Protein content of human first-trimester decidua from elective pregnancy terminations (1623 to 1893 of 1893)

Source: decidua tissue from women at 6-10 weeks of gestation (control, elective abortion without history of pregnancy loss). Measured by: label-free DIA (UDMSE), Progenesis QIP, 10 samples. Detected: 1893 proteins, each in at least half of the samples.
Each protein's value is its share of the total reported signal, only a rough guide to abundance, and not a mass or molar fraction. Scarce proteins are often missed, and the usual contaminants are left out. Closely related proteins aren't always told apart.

| Rank | Gene | Amount (ppm) | Detected in |
| --- | --- | --- | --- |
| 1623 | ATP9B | 20 | 10/10 |
| 1624 | CASQ1 | 20 | 10/10 |
| 1625 | TMSB4X | 20 | 10/10 |
| 1626 | MAPK14 | 20 | 8/10 |
| 1627 | RAB8A | 20 | 10/10 |
| 1628 | IGKV2D-24/IGKV2-24 | 20 | 10/10 |
| 1629 | GOT2 | 20 | 10/10 |
| 1630 | DNAJA1 | 20 | 10/10 |
| 1631 | SFN | 19 | 10/10 |
| 1632 | CGN | 19 | 10/10 |
| 1633 | PRAF2 | 19 | 10/10 |
| 1634 | TUBA8 | 19 | 10/10 |
| 1635 | TNNT1 | 19 | 10/10 |
| 1636 | IGKV3-15/IGKV3D-15/IGKV3D-7/… | 19 | 10/10 |
| 1637 | TBC1D32 | 19 | 10/10 |
| 1638 | LYPLA1 | 19 | 10/10 |
| 1639 | PSMD9 | 19 | 10/10 |
| 1640 | PGAM4 | 19 | 10/10 |
| 1641 | ATP5PB | 19 | 10/10 |
| 1642 | ENDOU | 19 | 10/10 |
| 1643 | LMOD1 | 19 | 10/10 |
| 1644 | ALOX5AP | 19 | 10/10 |
| 1645 | CAVIN3 | 19 | 10/10 |
| 1646 | FBP1 | 19 | 10/10 |
| 1647 | BICD2 | 19 | 10/10 |
| 1648 | POTEI | 18 | 10/10 |
| 1649 | FRMD4A | 18 | 10/10 |
| 1650 | ABCE1 | 18 | 10/10 |
| 1651 | UBE2L3 | 18 | 10/10 |
| 1652 | CASQ2 | 18 | 10/10 |
| 1653 | ACTR1B | 18 | 10/10 |
| 1654 | ISG15 | 18 | 10/10 |
| 1655 | INPP5B | 18 | 10/10 |
| 1656 | HDAC9 | 18 | 10/10 |
| 1657 | MRPL52 | 18 | 10/10 |
| 1658 | GET3 | 18 | 10/10 |
| 1659 | LONP1 | 17 | 10/10 |
| 1660 | UBE2M | 17 | 10/10 |
| 1661 | RAP1A | 17 | 10/10 |
| 1662 | KRT20 | 17 | 10/10 |
| 1663 | CFLAR | 17 | 10/10 |
| 1664 | GOLGA8O/GOLGA8N | 17 | 10/10 |
| 1665 | AGR2 | 16 | 10/10 |
| 1666 | PAN3 | 16 | 10/10 |
| 1667 | ASL | 16 | 10/10 |
| 1668 | FOLR2 | 16 | 10/10 |
| 1669 | SERPINB7 | 16 | 10/10 |
| 1670 | BIRC7 | 16 | 10/10 |
| 1671 | HEXB | 16 | 10/10 |
| 1672 | FKBP3 | 15 | 10/10 |
| 1673 | H3C1/H3-5/H3Y1 | 15 | 10/10 |
| 1674 | DDAH1 | 15 | 10/10 |
| 1675 | AKAP12 | 15 | 10/10 |
| 1676 | SEC61B | 15 | 10/10 |
| 1677 | CMAS | 15 | 10/10 |
| 1678 | HSP90AA4P | 15 | 10/10 |
| 1679 | PSMA5 | 15 | 10/10 |
| 1680 | STX12 | 15 | 10/10 |
| 1681 | RTRAF | 15 | 10/10 |
| 1682 | SET | 15 | 10/10 |
| 1683 | TRH | 15 | 10/10 |
| 1684 | SRL | 15 | 10/10 |
| 1685 | CYFIP2 | 14 | 10/10 |
| 1686 | PSMB10 | 14 | 10/10 |
| 1687 | UQCRFS1 | 14 | 10/10 |
| 1688 | TGFB1I1 | 14 | 10/10 |
| 1689 | CLOCK | 14 | 10/10 |
| 1690 | LIMA1 | 14 | 10/10 |
| 1691 | CBX2 | 14 | 10/10 |
| 1692 | UTP18 | 14 | 10/10 |
| 1693 | FGF8 | 14 | 10/10 |
| 1694 | IGKV2D-30/IGKV2-30 | 14 | 10/10 |
| 1695 | ZBED3 | 14 | 10/10 |
| 1696 | IGHA2 | 13 | 10/10 |
| 1697 | RAB3A | 13 | 10/10 |
| 1698 | URGCP | 13 | 10/10 |
| 1699 | CTSC | 13 | 10/10 |
| 1700 | CD55 | 13 | 10/10 |
| 1701 | MPP1 | 13 | 10/10 |
| 1702 | CBR3 | 13 | 10/10 |
| 1703 | RESF1 | 13 | 10/10 |
| 1704 | DIDO1 | 13 | 10/10 |
| 1705 | LDHC | 13 | 10/10 |
| 1706 | EXOC3-AS1 | 13 | 10/10 |
| 1707 | EIF2S3 | 13 | 10/10 |
| 1708 | SARS1 | 13 | 10/10 |
| 1709 | HNMT | 12 | 10/10 |
| 1710 | LSP1 | 12 | 10/10 |
| 1711 | MANF | 12 | 10/10 |
| 1712 | IGHG4 | 12 | 10/10 |
| 1713 | PON2 | 12 | 10/10 |
| 1714 | PSG7 | 12 | 10/10 |
| 1715 | DNAJC21 | 12 | 10/10 |
| 1716 | TIMP1 | 12 | 10/10 |
| 1717 | CFAP58 | 12 | 10/10 |
| 1718 | MAT2A | 12 | 10/10 |
| 1719 | LDHAL6A | 11 | 10/10 |
| 1720 | RPL31 | 11 | 8/10 |
| 1721 | BAG2 | 11 | 10/10 |
| 1722 | LUZP2 | 11 | 10/10 |
| 1723 | RHOQ | 11 | 10/10 |
| 1724 | KIF27 | 11 | 10/10 |
| 1725 | UNC45B | 11 | 10/10 |
| 1726 | PRDM13 | 11 | 10/10 |
| 1727 | GID8 | 11 | 10/10 |
| 1728 | SRP19 | 11 | 10/10 |
| 1729 | ECHDC1 | 11 | 10/10 |
| 1730 | GLB1L3 | 11 | 10/10 |
| 1731 | FKBP2 | 11 | 10/10 |
| 1732 | DEDD | 11 | 10/10 |
| 1733 | HMGB2 | 10 | 10/10 |
| 1734 | IGF2BP3 | 10 | 10/10 |
| 1735 | ARPC1A | 10 | 10/10 |
| 1736 | SART1 | 10 | 10/10 |
| 1737 | RHOG | 10 | 10/10 |
| 1738 | S100A4 | 10 | 10/10 |
| 1739 | AGL | 10 | 10/10 |
| 1740 | CACNA2D1 | 9.8 | 10/10 |
| 1741 | RTCB | 9.8 | 10/10 |
| 1742 | LGALS4 | 9.8 | 10/10 |
| 1743 | PSMB8 | 9.7 | 10/10 |
| 1744 | MARCHF7 | 9.4 | 10/10 |
| 1745 | GBF1 | 9.2 | 10/10 |
| 1746 | GJA1 | 9.2 | 10/10 |
| 1747 | EIF3D | 9.1 | 10/10 |
| 1748 | RAB11B | 9.1 | 10/10 |
| 1749 | CARMIL2 | 9 | 10/10 |
| 1750 | HSD11B2 | 9 | 10/10 |
| 1751 | HSD17B1 | 8.9 | 10/10 |
| 1752 | OXTR | 8.8 | 10/10 |
| 1753 | LDAH | 8.8 | 10/10 |
| 1754 | RAB4B | 8.8 | 10/10 |
| 1755 | PDS5A | 8.8 | 10/10 |
| 1756 | SNRPA1 | 8.7 | 10/10 |
| 1757 | H1-10 | 8.7 | 10/10 |
| 1758 | SNRPB2 | 8.6 | 10/10 |
| 1759 | SRSF4/SRSF5 | 8.5 | 10/10 |
| 1760 | PRPS1 | 8.4 | 10/10 |
| 1761 | SLC25A11 | 8.3 | 10/10 |
| 1762 | DPYSL3 | 8.1 | 10/10 |
| 1763 | IMPDH2 | 8.1 | 9/10 |
| 1764 | ZC3H11B | 8.1 | 10/10 |
| 1765 | TNNT2 | 8.1 | 10/10 |
| 1766 | EXOSC3 | 8.1 | 10/10 |
| 1767 | SAR1B | 8 | 10/10 |
| 1768 | PITRM1 | 7.7 | 9/10 |
| 1769 | FER | 7.7 | 10/10 |
| 1770 | USP29 | 7.7 | 10/10 |
| 1771 | PTBP3 | 7.7 | 10/10 |
| 1772 | APOE | 7.5 | 10/10 |
| 1773 | EIF3L | 7.5 | 10/10 |
| 1774 | NIT2 | 7.4 | 10/10 |
| 1775 | POGLUT3 | 7.4 | 10/10 |
| 1776 | SPTY2D1 | 7.3 | 10/10 |
| 1777 | ANXA2P2 | 7.1 | 10/10 |
| 1778 | CRACR2B | 6.9 | 10/10 |
| 1779 | SNX6 | 6.9 | 10/10 |
| 1780 | PLP2 | 6.8 | 10/10 |
| 1781 | FKBP4 | 6.6 | 10/10 |
| 1782 | PSMD4 | 6.6 | 10/10 |
| 1783 | CHCHD3 | 6.5 | 10/10 |
| 1784 | MED24 | 6.5 | 10/10 |
| 1785 | POLK | 6.5 | 10/10 |
| 1786 | TRIM10 | 6.3 | 10/10 |
| 1787 | AK9 | 6 | 10/10 |
| 1788 | AHCYL2 | 5.9 | 10/10 |
| 1789 | MAPK3 | 5.8 | 10/10 |
| 1790 | TBL2 | 5.8 | 10/10 |
| 1791 | ARHGAP5 | 5.8 | 9/10 |
| 1792 | LGALS9B | 5.8 | 10/10 |
| 1793 | RRAS | 5.7 | 10/10 |
| 1794 | CEP83 | 5.7 | 10/10 |
| 1795 | S100A6 | 5.5 | 10/10 |
| 1796 | EEF1A2 | 5.3 | 10/10 |
| 1797 | CPT2 | 5.2 | 10/10 |
| 1798 | GATM | 5.2 | 10/10 |
| 1799 | TPPP3 | 5.1 | 10/10 |
| 1800 | TPP1 | 5.1 | 10/10 |
| 1801 | EFHD1 | 5 | 10/10 |
| 1802 | HLA-E | 5 | 9/10 |
| 1803 | L1RE1 | 4.9 | 10/10 |
| 1804 | CDK4 | 4.6 | 10/10 |
| 1805 | NCAPD3 | 4.5 | 10/10 |
| 1806 | TUBA3E | 4.5 | 10/10 |
| 1807 | THTPA | 4.5 | 10/10 |
| 1808 | TCEAL3 | 4.4 | 10/10 |
| 1809 | IGKV2-40/IGKV2D-40/IGKV2-28/… | 4.4 | 10/10 |
| 1810 | PURA | 4.3 | 10/10 |
| 1811 | RAB11A | 4.2 | 10/10 |
| 1812 | RAB12 | 4.2 | 10/10 |
| 1813 | SLC29A1 | 4.1 | 10/10 |
| 1814 | UBE2L5 | 4 | 10/10 |
| 1815 | MYH4 | 4 | 10/10 |
| 1816 | ALYREF | 4 | 10/10 |
| 1817 | KIF16B | 4 | 10/10 |
| 1818 | MYH2 | 4 | 10/10 |
| 1819 | IGFBP2 | 3.8 | 9/10 |
| 1820 | NHERF1 | 3.8 | 10/10 |
| 1821 | PTGIS | 3.6 | 9/10 |
| 1822 | GBP2 | 3.6 | 8/10 |
| 1823 | RAB39B | 3.5 | 10/10 |
| 1824 | DKK1 | 3.4 | 10/10 |
| 1825 | CYP26B1 | 3.4 | 10/10 |
| 1826 | PLD1 | 3.4 | 8/10 |
| 1827 | SMS | 3.3 | 10/10 |
| 1828 | GLRX | 3.3 | 10/10 |
| 1829 | PSG2 | 3.2 | 10/10 |
| 1830 | CPB2 | 3.2 | 10/10 |
| 1831 | IGHV3-7/IGHV3-21/IGHV3-11/… | 3.2 | 10/10 |
| 1832 | TRPM6 | 3.1 | 10/10 |
| 1833 | NAGLU | 3.1 | 10/10 |
| 1834 | IGHV3-48 | 3.1 | 10/10 |
| 1835 | ANKRD20A5P | 3 | 8/10 |
| 1836 | SMTNL1 | 3 | 10/10 |
| 1837 | PROB1 | 2.9 | 9/10 |
| 1838 | HAPLN1 | 2.9 | 10/10 |
| 1839 | CAPN5 | 2.9 | 8/10 |
| 1840 | CKMT2 | 2.9 | 10/10 |
| 1841 | PRPF40A | 2.9 | 10/10 |
| 1842 | FAHD1 | 2.8 | 10/10 |
| 1843 | MYOT | 2.6 | 10/10 |
| 1844 | TPT1 | 2.6 | 10/10 |
| 1845 | BDH1 | 2.4 | 9/10 |
| 1846 | PHLDA3 | 2.4 | 10/10 |
| 1847 | ARRB1 | 2.3 | 10/10 |
| 1848 | APEH | 2.3 | 10/10 |
| 1849 | SRPRA | 2.2 | 9/10 |
| 1850 | DMTN | 2.2 | 10/10 |
| 1851 | NAP1L4 | 2.2 | 10/10 |
| 1852 | CTSW | 2.2 | 10/10 |
| 1853 | RHCE/RHD | 1.9 | 10/10 |
| 1854 | MOXD1 | 1.9 | 10/10 |
| 1855 | MYBPH | 1.9 | 8/10 |
| 1856 | TXLNB | 1.8 | 10/10 |
| 1857 | CILK1 | 1.7 | 8/10 |
| 1858 | RAP1B/RAP1BL | 1.7 | 8/10 |
| 1859 | SATB2 | 1.6 | 9/10 |
| 1860 | ISM2 | 1.6 | 10/10 |
| 1861 | MX2 | 1.6 | 5/10 |
| 1862 | IL32 | 1.6 | 10/10 |
| 1863 | TNNC2 | 1.5 | 10/10 |
| 1864 | PCDH18 | 1.4 | 8/10 |
| 1865 | RPS28 | 1.4 | 9/10 |
| 1866 | H1-1 | 1.3 | 10/10 |
| 1867 | FYCO1 | 1.3 | 7/10 |
| 1868 | LOXL2 | 1.2 | 10/10 |
| 1869 | CHP1 | 1 | 9/10 |
| 1870 | NLRC5 | 1 | 10/10 |
| 1871 | ITSN1 | 0.84 | 9/10 |
| 1872 | GZMB | 0.78 | 9/10 |
| 1873 | CIRBP | 0.78 | 10/10 |
| 1874 | CES3 | 0.78 | 10/10 |
| 1875 | MMP11 | 0.72 | 8/10 |
| 1876 | LINC02693 | 0.68 | 9/10 |
| 1877 | B4GALT1 | 0.68 | 8/10 |
| 1878 | CSH1/CSH2 | 0.63 | 10/10 |
| 1879 | BAZ1B | 0.61 | 8/10 |
| 1880 | KISS1 | 0.47 | 6/10 |
| 1881 | HSPB7 | 0.44 | 9/10 |
| 1882 | SMYD1 | 0.38 | 10/10 |
| 1883 | SIPA1L1 | 0.37 | 6/10 |
| 1884 | MOS | 0.37 | 10/10 |
| 1885 | TUBB4A | 0.28 | 10/10 |
| 1886 | MAP3K1 | 0.23 | 6/10 |
| 1887 | CEP104 | 0.21 | 7/10 |
| 1888 | EPCAM | 0.19 | 5/10 |
| 1889 | TMT1A | 0.16 | 10/10 |
| 1890 | ACTA1 | 0.15 | 10/10 |
| 1891 | MYOZ1 | 0.081 | 5/10 |
| 1892 | RAB3C | 0.068 | 6/10 |
| 1893 | DBN1 | 0.068 | 9/10 |